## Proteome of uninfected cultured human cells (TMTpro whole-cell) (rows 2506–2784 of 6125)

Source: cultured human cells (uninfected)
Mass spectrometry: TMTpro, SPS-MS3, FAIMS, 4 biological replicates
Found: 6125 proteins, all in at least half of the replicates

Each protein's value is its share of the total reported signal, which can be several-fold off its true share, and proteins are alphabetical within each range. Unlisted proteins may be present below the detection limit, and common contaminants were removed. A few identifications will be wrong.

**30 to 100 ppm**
L-aminoadipate-semialdehyde dehydrogenase-phosphopantetheinyl transferase (AASDHPPT); ATP-binding cassette sub-family D member 1 (ABCD1); Peroxisomal acyl-coenzyme A oxidase 1 (ACOX1); Low molecular weight phosphotyrosine protein phosphatase (ACP1); S-adenosylhomocysteine hydrolase-like protein 1 (AHCYL1); A-kinase anchor protein 13 (AKAP13); A-kinase anchor protein 17A (AKAP17A); Intestinal-type alkaline phosphatase (ALPI); Ankyrin repeat domain-containing protein 11 (ANKRD11); Annexin A7 (ANXA7); Adenomatous polyposis coli protein (APC).
ADP-ribosylation factor 4 (ARF4); Armadillo repeat-containing protein 1 (ARMC1); Armadillo repeat-containing protein 6 (ARMC6); Set1/Ash2 histone methyltransferase complex subunit ASH2 (ASH2L); Ubiquitin-like-conjugating enzyme ATG3 (ATG3); Copper transport protein ATOX1 (ATOX1); Sodium/potassium-transporting ATPase subunit beta-1 (ATP1B1); Calcium-transporting ATPase type 2C member 1 (ATP2C1); Lipid droplet-regulating VLDL assembly factor AUP1 (AUP1); Barrier-to-autointegration factor (BANF1); BRCA2 and CDKN1A-interacting protein (BCCIP).
Bromodomain-containing protein 8 (BRD8); Bone marrow stromal antigen 2 (BST2); Caspase activity and apoptosis inhibitor 1 (CAAP1); Calpain-1 catalytic subunit (CAPN1); Calpain-2 catalytic subunit (CAPN2); Protein CASC3 (CASC3); Calpastatin (CAST); E3 SUMO-protein ligase CBX4 (CBX4); Coiled-coil domain-containing protein 134 (CCDC134); Coiled-coil domain-containing protein 22 (CCDC22); Coiled-coil domain-containing protein 25 (CCDC25).
Ubiquitin-conjugating enzyme E2 R1 (CDC34); Pre-mRNA-processing factor 17 (CDC40); CDK5 regulatory subunit-associated protein 2 (CDK5RAP2); Cyclin-dependent kinase 6 (CDK6); Protein CDV3 homolog (CDV3); CCAAT/enhancer-binding protein beta (CEBPB); Major centromere autoantigen B (CENPB); Centromere protein C (CENPC); MICOS complex subunit MIC25 (CHCHD6); Charged multivesicular body protein 1a (CHMP1A); Carbohydrate sulfotransferase 14 (CHST14).
Protein CIP2A (CIP2A); CDGSH iron-sulfur domain-containing protein 2 (CISD2); Cip1-interacting zinc finger protein (CIZ1); CLIP-associating protein 1 (CLASP1); CLIP-associating protein 2 (CLASP2); Chloride channel CLIC-like protein 1 (CLCC1); Claspin (CLSPN); Protein cordon-bleu (COBL); Collagen alpha-1(IV) chain (COL4A1); COP9 signalosome complex subunit 6 (COPS6); Cytochrome c oxidase copper chaperone (COX17).
Carboxypeptidase M (CPM); Cellular retinoic acid-binding protein 2 (CRABP2); Cysteine-rich motor neuron 1 protein (CRIM1); Spliceosome-associated protein CWC15 homolog (CWC15); CWF19-like protein 1 (CWF19L1); Deoxycytidine kinase (DCK); DNA damage-binding protein 2 (DDB2); Dihydrofolate reductase (DHFR); Dehydrogenase/reductase SDR family member 1 (DHRS1); ATP-dependent RNA helicase DHX33 (DHX33); DnaJ (Hsp40) homolog, subfamily B, member 12, isoform CRA_c (DNAJB12).
DnaJ homolog subfamily C member 13 (DNAJC13); Zinc finger protein ubi-d4 (DPF2); Dipeptidyl peptidase 2 (DPP7); Dystonin (DST); tRNA-dihydrouridine(47) synthase [NAD(P)(+)]-like (DUS3L); Dynein light chain 1, cytoplasmic (DYNLL1/DYNLL2); Eukaryotic translation elongation factor 1 epsilon-1 (EEF1E1); EH domain-binding protein 1-like protein 1 (EHBP1L1); Eukaryotic translation initiation factor 1 (EIF1); Translation initiation factor eIF2B subunit beta (EIF2B2); Eukaryotic translation initiation factor 4 gamma 3 (EIF4G3).
RNA polymerase II elongation factor ELL (ELL); Elongator complex protein 1 (ELP1); Echinoderm microtubule-associated protein-like 4 (EML4); N-acetyltransferase ESCO2 (ESCO2); Electron transfer flavoprotein-ubiquinone oxidoreductase, mitochondrial (ETFDH); Exosome complex component RRP46 (EXOSC5); Acyl-CoA (8-3)-desaturase (FADS1); Oxaloacetate tautomerase FAHD1, mitochondrial (FAHD1); Protein FAM177A1 (FAM177A1); Adrenodoxin, mitochondrial (FDX1); FLYWCH family member 2 (FLYWCH2).
Forkhead box protein K1 (FOXK1); Forkhead box protein K2 (FOXK2); 40S small subunit processome assembly factor 1 (FSAF1); Follistatin-related protein 1 (FSTL1); Cyclin-G-associated kinase (GAK); GTPase-activating protein and VPS9 domain-containing protein 1 (GAPVD1); Glycine cleavage system H protein, mitochondrial (GCSH); Ribosome-releasing factor 2, mitochondrial (GFM2); Growth hormone-inducible transmembrane protein (GHITM); GRB10-interacting GYF protein 2 (GIGYF2); DNA replication complex GINS protein PSF2 (GINS2).
Glutaredoxin-related protein 5, mitochondrial (GLRX5); Glutaminase kidney isoform, mitochondrial (GLS); Golgi membrane protein 1 (GOLM1); Golgi reassembly-stacking protein 2 (GORASP2); Golgi SNAP receptor complex member 2 (GOSR2); G patch domain-containing protein 8 (GPATCH8); Glypican-1 (GPC1); Glycogen synthase kinase-3 beta (GSK3B); Transcription initiation factor IIA subunit 1 (GTF2A1); Transcription initiation factor IIE subunit beta (GTF2E2); General transcription factor IIF subunit 2 (GTF2F2).
General transcription factor 3C polypeptide 4 (GTF3C4); GTP-binding protein 10 (GTPBP10); Putative GTP-binding protein 6 (GTPBP6); Histone H1.4 (H1-4/H1-3); Hydroxyacylglutathione hydrolase, mitochondrial (HAGH); Beta-hexosaminidase subunit alpha (HEXA); Protein HGH1 homolog (HGH1); High mobility group nucleosome-binding domain-containing protein 5 (HMGN5); Hyaluronan mediated motility receptor (HMMR); Heterogeneous nuclear ribonucleoprotein L-like (HNRNPLL); Heat shock 70 kDa protein 6 (HSPA6/HSPA7).
Hsp70-binding protein 1 (HSPBP1); 10 kDa heat shock protein, mitochondrial (HSPE1-MOB4); Integrator complex subunit 4 (INTS4); Integrator complex subunit 6 (INTS6); Importin-9 (IPO9); Ras GTPase-activating-like protein IQGAP3 (IQGAP3); Integrin alpha-3 (ITGA3); KAT8 regulatory NSL complex subunit 1 (KANSL1); Histone acetyltransferase KAT6A (KAT6A); KH domain-containing, RNA-binding, signal transduction-associated protein 3 (KHDRBS3); Uncharacterized protein KIAA1671 (KIAA1671).
Kinesin-like protein KIF18B (KIF18B); Kinesin-like protein KIF1C (KIF1C); Leucine-rich repeat flightless-interacting protein 1 (LRRFIP1); Protein LSM14 homolog A (LSM14A); Protein LTV1 homolog (LTV1); Microtubule-associated protein 1S (MAP1S); MARCKS-related protein (MARCKSL1); Methyl-CpG-binding domain protein 4 (MBD4); Chromatin modification-related protein MEAF6 (MEAF6); Mediator of RNA polymerase II transcription subunit 18 (MED18); Mediator of RNA polymerase II transcription subunit 8 (MED8).
Mis18-binding protein 1 (MIS18BP1); MMS19 nucleotide excision repair protein homolog (MMS19); Multiple myeloma tumor-associated protein 2 (MMTAG2); M-phase phosphoprotein 6 (MPHOSPH6); M-phase phosphoprotein 8 (MPHOSPH8); Large ribosomal subunit protein bL27m (MRPL27); Large ribosomal subunit protein mL48 (MRPL48); Small ribosomal subunit protein uS12m (MRPS12); Small ribosomal subunit protein bS1m (MRPS28); 5-taurinomethyluridine-[tRNA] synthase subunit MTO1, mitochondrial (MTO1); Poly(A) RNA polymerase, mitochondrial (MTPAP).
Unconventional myosin-XVIIIa (MYO18A); NAD kinase 2, mitochondrial (NADK2); Nuclear cap-binding protein subunit 2 (NCBP2); NADH dehydrogenase [ubiquinone] 1 alpha subcomplex subunit 12 (NDUFA12); NADH dehydrogenase [ubiquinone] 1 alpha subcomplex subunit 13 (NDUFA13); NADH dehydrogenase [ubiquinone] 1 alpha subcomplex subunit 7 (NDUFA7); NADH dehydrogenase [ubiquinone] iron-sulfur protein 6, mitochondrial (NDUFS6); Serine/threonine-protein kinase Nek7 (NEK7); Ribosome quality control complex subunit NEMF (NEMF); Merlin (NF2); Nuclear factor 1 C-type (NFIC).
Notchless protein homolog 1 (NLE1); Nucleolar protein 9 (NOP9); Nardilysin (NRDC); Nuclear speckle splicing regulatory protein 1 (NSRP1); Nucleoporin Nup43 (NUP43); Opioid growth factor receptor (OGFR); Deubiquitinase OTUD6B (OTUD6B); Serine/threonine-protein kinase OSR1 (OXSR1); Phosphofurin acidic cluster sorting protein 1 (PACS1); Protein PALS1 (PALS1); Poly(A) polymerase alpha (PAPOLA).
Poly(A) polymerase gamma (PAPOLG); Protein pelota homolog (PELO); Glycerol-3-phosphate phosphatase (PGP); PHD finger protein 23 (PHF23); Pleckstrin homology-like domain family A member 3 (PHLDA3); PHD and RING finger domain-containing protein 1 (PHRF1); Phosphatidylinositol 4-phosphate 3-kinase C2 domain-containing subunit alpha (PIK3C2A); 1-phosphatidylinositol 4,5-bisphosphate phosphodiesterase beta-3 (PLCB3); 1-phosphatidylinositol 4,5-bisphosphate phosphodiesterase gamma-1 (PLCG1); 5'-3' exonuclease PLD3 (PLD3); DNA polymerase beta (POLB).
DNA-directed RNA polymerases I and III subunit RPAC1 (POLR1C); Liprin-beta-1 (PPFIBP1); Serine/threonine-protein phosphatase 2A 65 kDa regulatory subunit A beta isoform (PPP2R1B); Serine/threonine-protein phosphatase 6 regulatory subunit 3 (PPP6R3); DNA primase small subunit (PRIM1); 5'-AMP-activated protein kinase catalytic subunit alpha-1 (PRKAA1); Phosphoribosyl pyrophosphate synthase-associated protein 2 (PRPSAP2); Peroxiredoxin-like 2A (PRXL2A); Proteasome subunit beta type-4 (PSMB4); PWWP domain-containing protein 2A (PWWP2A); PWWP domain-containing DNA repair factor 3A (PWWP3A).
Glycogen phosphorylase, brain form (PYGB); Queuine tRNA-ribosyltransferase accessory subunit 2 (QTRT2); E3 ubiquitin-protein ligase RAD18 (RAD18); RNA guanine-N7 methyltransferase activating subunit (RAMAC); RNA-binding protein 7 (RBM7); Oligoribonuclease, mitochondrial (REXO2); Ribonuclease H2 subunit A (RNASEH2A); RNA-binding region-containing protein 3 (RNPC3); Reactive oxygen species modulator 1 (ROMO1); Dolichyl-diphosphooligosaccharide--protein glycosyltransferase subunit 2 (RPN2); Ribonuclease P protein subunit p30 (RPP30).
Pseudouridylate synthase RPUSD4, mitochondrial (RPUSD4); Lysine-specific demethylase RSBN1L (RSBN1L); Rotatin (RTTN); Sex comb on midleg-like protein 2 (SCML2); Syntenin-1 (SDCBP); Splicing regulator SDE2 (SDE2); Succinate dehydrogenase assembly factor 3, mitochondrial (SDHAF3); Translocation protein SEC62 (SEC62); Histone-lysine N-methyltransferase SETD1A (SETD1A); Sideroflexin-3 (SFXN3); Shootin-1 (SHTN1).
Histone RNA hairpin-binding protein (SLBP); High affinity cationic amino acid transporter 1 (SLC7A1); Large neutral amino acids transporter small subunit 1 (SLC7A5); Sarcolemmal membrane-associated protein (SLMAP); SWI/SNF-related matrix-associated actin-dependent regulator of chromatin subfamily A member 2 (SMARCA2); SPARC-related modular calcium-binding protein 1 (SMOC1); Alpha-synuclein (SNCA/SNCB); U4/U6.U5 small nuclear ribonucleoprotein 27 kDa protein (SNRNP27); Sorting nexin-5 (SNX5); Transcription factor Sp1 (SP1); Kinetochore protein Spc25 (SPC25).
Serine palmitoyltransferase 2 (SPTLC2); S1 RNA-binding domain-containing protein 1 (SRBD1); Dolichyl-diphosphooligosaccharide--protein glycosyltransferase subunit STT3A (STT3A); Synapse-associated protein 1 (SYAP1); Pre-mRNA-splicing factor SYF2 (SYF2); Transcription initiation factor TFIID subunit 1 (TAF1/TAF1L); Transcription initiation factor TFIID subunit 6 (TAF6); Tubulin-specific chaperone E (TBCE); TRPM8 channel-associated factor 1 (TCAF1); Ribosome quality control complex subunit TCF25 (TCF25); Telomeric repeat-binding factor 2 (TERF2).
Testis-expressed protein 10 (TEX10); Thrombospondin-1 (THBS1); THO complex subunit 6 (THOC6); THO complex subunit 7 (THOC7); Transmembrane 9 superfamily member 3 (TM9SF3); Target of EGR1 protein 1 (TOE1); Mitochondrial import receptor subunit TOM22 homolog (TOMM22); TRIO and F-actin-binding protein (TRIOBP); tRNA (guanine(27)-N(2))-dimethyltransferase (TRMT1L); tRNA (adenine(58)-N(1))-methyltransferase non-catalytic subunit TRM6 (TRMT6); Transformation/transcription domain-associated protein (TRRAP).
Pseudouridylate synthase TRUB1 (TRUB1); Dual specificity protein kinase TTK (TTK); Tubulin--tyrosine ligase-like protein 12 (TTLL12); Tubulin beta-3 chain (TUBB3); Gamma-tubulin complex component 2 (TUBGCP2); Thioredoxin, mitochondrial (TXN2); Thymidylate synthase (TYMS); Ubiquitin-conjugating enzyme E2 K (UBE2K); (E3-independent) E2 ubiquitin-conjugating enzyme (UBE2O); Ubiquilin-4 (UBQLN4); E3 ubiquitin-protein ligase UBR4 (UBR4).
UBX domain-containing protein 7 (UBXN7); Ubiquitin carboxyl-terminal hydrolase isozyme L3 (UCHL3); BRCA1-A complex subunit RAP80 (UIMC1); Ubiquitin carboxyl-terminal hydrolase 9X (USP9X); Vacuolar protein sorting-associated protein 29 (VPS29); Vacuolar protein sorting-associated protein 45 (VPS45); WW domain-containing adapter protein with coiled-coil (WAC); Tryptophan--tRNA ligase, cytoplasmic (WARS1); Wolframin (WFS1); Zinc finger CCCH domain-containing protein 3 (ZC3H3); Zinc finger MYND domain-containing protein 11 (ZMYND11).
Zinc finger protein 148 (ZNF148); Zinc finger protein 318 (ZNF318); Protein ZNRD2 (ZNRD2); Centromere/kinetochore protein zw10 homolog (ZW10).